Title: Arabidopsis thaliana RPS3AB, Small ribosomal subunit protein eS1y

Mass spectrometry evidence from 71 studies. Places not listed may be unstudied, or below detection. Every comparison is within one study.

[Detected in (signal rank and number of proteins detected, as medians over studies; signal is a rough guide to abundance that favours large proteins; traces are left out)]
* mature pollen | #26 of 3700 (1 study)
* embryo | #56 of 1900 (1 study)
* whole plant | #130 of 4600 (5 studies, 120 to 520)
* shoot | #220 of 4400 (5 studies, 170 to 1300)
* dry seed | #190 of 2800 (1 study)
* cultured cells | #340 of 3500 (3 studies, 51 to 460)
* seedling | #380 of 3800 (20 studies, middle half 250 to 850)
* root | #480 of 5700 (6 studies, 110 to 700)
* seedling (Arabidopsis thaliana with Actinacidiphila cocklensis) | #320 of 2400 (1 study)
* seedling (Arabidopsis thaliana with Actinacidiphila bryophytorum) | #330 of 2400 (1 study)
* seed | #500 of 4600 (2 studies, 67 to 930)
* cell suspension culture | #880 of 4800 (1 study)
* leaf trichomes | #400 of 940 (1 study)
* rosette | #800 of 3800 (3 studies, 140 to 2100)
* leaf | #680 of 2600 (14 studies, middle half 530 to 950)
* leaf epidermis | #1900 of 3700 (1 study)
* leaf epidermis (Arabidopsis thaliana with Fusarium graminearum) | #1900 of 3600 (1 study)

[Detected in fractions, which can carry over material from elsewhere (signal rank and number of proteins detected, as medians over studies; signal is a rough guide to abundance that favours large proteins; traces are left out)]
* inflorescence, nuclei-enriched extract | #90 of 3200 (1 study)
* root, plasma membrane | #140 of 4800 (1 study)
* leaf, cell wall | #110 of 2300 (1 study)
* cultured cells, clathrin-coated vesicles | #160 of 3400 (1 study)
* cotyledon, soluble fraction | #180 of 1800 (1 study)
* cell suspension culture, soluble fraction | #670 of 6000 (1 study)
* leaf, membranes | #500 of 2600 (1 study)
* chloroplasts | #750 of 3700 (1 study)

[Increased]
* Arabidopsis thaliana suspension cell cultures | phosphate vs phosphate-starved | 2.2× (n=4)
* rosette leaves of Arabidopsis thaliana Col-0 plants | combined high light and chilling stress (72 h) vs control conditions, in Col-0 | 2× (n=3)
* seeds of Arabidopsis thaliana Col-0 | 26 h vs 6 h after imbibition | 6.9× (n=3)
* 3-day-old Arabidopsis thaliana seedlings | heterozygous uS10c deletion vs wild type | 1.6× (n=3)
* shoots of Arabidopsis thaliana seedlings | 48 h phosphate resupply vs continued phosphate starvation | 1.7× (n=4)

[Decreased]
* seeds of Arabidopsis thaliana Col-0 | 72 h vs 48 h after imbibition | 1.7× (n=3)

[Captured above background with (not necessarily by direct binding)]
* anti-GFP immunoprecipitates from nuclei of inflorescence meristems of Arabidopsis thaliana 35S:AP1-GR ap1 cal plants | FUL-GFP pull-down vs control anti-GFP IP without FUL-GFP | quantified only in IM FUL-GFP IP (n=2)
* oligo(dT) RNA interactome capture pull-downs from leaves of mature Arabidopsis thaliana Col-0 plants | UV crosslinked vs non-crosslinked oligo(dT) capture | 21× (n=4)
* anti-GFP immunoprecipitates from nuclei of stage 12-16 pistils of Arabidopsis thaliana | FUL-GFP pull-down vs control anti-GFP IP without FUL-GFP | quantified only in Pistil FUL-GFP IP (n=3)
* immunoprecipitates from mitochondria-enriched fractions of Arabidopsis thaliana seedlings | RPL18 pull-down vs Col-0 control | quantified only in RPL18 IP (n=2)
* anti-GFP pull-downs from 7-day-old Arabidopsis thaliana seedlings expressing AP-3β-GFP vs anti-GFP pull-downs from 7-day-old Arabidopsis thaliana seedlings expressing GFP | AP-3β-GFP pull-down vs GFP alone | 5.3× (n=2)
* anti-GFP pull-downs from 5-day-old Arabidopsis thaliana seedlings | TML-GFP pull-down vs Col-0 control pull-down | 3.2× (n=3)
* m7GTP cap pull-downs from whole wild-type Col-0 Arabidopsis thaliana plants vs blank agarose bead pull-downs from whole wild-type Col-0 Arabidopsis thaliana plants | m7GTP cap pull-down vs blank agarose bead control, TuMV-infected | quantified only in WT TuMV cap (n=2)